## Caenorhabditis elegans gpd-2 (Glyceraldehyde-3-phosphate dehydrogenase 2)

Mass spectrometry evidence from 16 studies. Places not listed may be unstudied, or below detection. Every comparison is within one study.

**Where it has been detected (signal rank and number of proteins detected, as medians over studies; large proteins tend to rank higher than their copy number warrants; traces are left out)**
L4 larva	no. 42 of 6000 (1 study)
whole animal	no. 37 of 1400 (2 studies, 31 to 43)
whole body	no. 87 of 5100 (7 studies, 21 to 160)
young adult	no. 88 of 3000 (2 studies, 32 to 140)
adult worm	no. 86 of 2100 (1 study)
dauer larva	no. 140 of 3100 (1 study)
larva	no. 200 of 3300 (1 study)
gonad	no. 190 of 2700 (1 study)
intestine	no. 290 of 2200 (1 study)

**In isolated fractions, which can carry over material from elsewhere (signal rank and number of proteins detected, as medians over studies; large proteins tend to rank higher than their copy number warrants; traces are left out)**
whole-animal lysate, soluble fraction	no. 3 of 4000 (1 study)
whole-animal lysate, insoluble fraction	no. 6 of 2700 (1 study)
larva, soluble fraction	no. 16 of 790 (1 study)
L4 larva, mitochondria	no. 140 of 5900 (1 study)

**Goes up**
adult day 5 vs adult day 1, in single whole adult Caenorhabditis elegans worms: 1.7x (n=11)

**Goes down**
adult day 10 vs adult day 5, in single whole adult Caenorhabditis elegans worms: 1.6x (n=10)
day 15 vs day 1 of adulthood, wild type, in whole adult C. elegans worms: 1.7x (n=4)